**Protein tyrosine phosphatase domain-containing 1 (Ptpdc1) in Rattus norvegicus [A0A0G2KB18]**

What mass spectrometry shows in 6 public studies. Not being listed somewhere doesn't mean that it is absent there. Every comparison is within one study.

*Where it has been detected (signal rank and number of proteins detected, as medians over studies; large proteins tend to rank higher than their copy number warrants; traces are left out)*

* spermatids  #2100 of 4200 (1 study)
* spermatocytes  #2400 of 4300 (1 study)
* frontal cortex  #3500 of 6700 (1 study)
* neurointermediate lobe of pituitary  #3900 of 7800 (1 study)
* INS-1E cells  #5800 of 10000 (1 study)

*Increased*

* thapsigargin 200 nM (24 h) vs untreated, in rat INS-1E insulinoma cells: 2x (n=2)

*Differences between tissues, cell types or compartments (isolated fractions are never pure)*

* cytoplasm vs total lysate, in Rattus norvegicus INS-1E cells: 1.5x higher (n=3)

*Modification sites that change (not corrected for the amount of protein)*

* S392 and/or S394 phosphorylation (D4ACD9): aripiprazole vs untreated, in differentiated rat L6 myotubes: 3.7x lower (n=4)
* S392 and/or S394 phosphorylation (D4ACD9): hyperosmotic stress vs untreated, in differentiated rat L6 myotubes: 2.6x lower (n=3)